== PG 40:5 ==

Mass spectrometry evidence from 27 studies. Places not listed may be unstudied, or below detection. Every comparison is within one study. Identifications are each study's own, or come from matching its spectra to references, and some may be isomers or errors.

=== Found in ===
- liver (Mus musculus): 5 studies
- Huh-7 Lok cells (Homo sapiens): 2 studies
- skeletal muscle (Mus musculus): 2 studies
- cultured cells (Trypanosoma brucei brucei): 2 studies
- blood plasma (Homo sapiens): 1 study
- white adipose tissue (Homo sapiens): 1 study
- Huh7 cells (Homo sapiens): 1 study
- GSC 8-11 cells (Homo sapiens): 1 study
- pancreatic cyst fluid (Homo sapiens): 1 study
- BT-549 cells (Homo sapiens): 1 study
- prostate (Homo sapiens): 1 study
- brain organoids (Homo sapiens): 1 study
- dorsal root ganglion (Mus musculus): 1 study
- sciatic nerve (Mus musculus): 1 study
- epididymal adipose tissue (Mus musculus): 1 study
- RAW264.7 cells (Mus musculus): 1 study
- kidney (Mus musculus): 1 study
- CH12 cells (Mus musculus): 1 study
- heart (Mus musculus): 1 study
- Neuro2A cells (Mus musculus): 1 study
- distal colon (Rattus norvegicus): 1 study
- colon (Rattus norvegicus): 1 study
- intestinal neoplasm (Rattus norvegicus): 1 study

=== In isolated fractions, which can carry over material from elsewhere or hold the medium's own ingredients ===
- RAW264.7 cells, dense microsomes (Mus musculus): 1 study
- RAW264.7 cells, mitochondria (Mus musculus): 1 study
- RAW264.7 cells, nucleus (Mus musculus): 1 study
- RAW264.7 cells, plasma membrane (Mus musculus): 1 study

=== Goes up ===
- aged (112 weeks) vs young (8 weeks), in liver of male C57BL/6J mice: 4.5x (n=5)
- mdx/mTR vs wild type, in tibialis anterior muscle of mice: 1.6x (n=6)
- aged (112 weeks) vs young (8 weeks), in femoral muscle of male C57BL/6J mice: 2.9x (n=5)

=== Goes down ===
- fish oil vs control, in colon of rats: 8.4x (n=3)
- fish oil vs no fish oil, both with AOM, in colon of rats: 5.2x (n=3)
- fish oil vs no fish oil, without tumor, in distal colon of rats: 2.6x (n=3)
- fish oil vs no fish oil, with tumor, in distal colon of rats: 6.8x (n=3)
- high cholesterol/high fat diet vs normal diet, both wild type, in thioglycollate-elicited peritoneal macrophages of male mice: 1.8x (n=9)